# vtna Vitronectin a in Danio rerio

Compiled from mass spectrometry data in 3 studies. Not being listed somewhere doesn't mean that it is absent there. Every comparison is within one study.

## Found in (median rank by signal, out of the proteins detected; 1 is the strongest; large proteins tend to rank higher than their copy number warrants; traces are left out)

sperm: rank 2500 of 4700 (1 study)
liver: rank 3300 of 5200 (1 study)
larval trunk: rank 3800 of 5700 (1 study)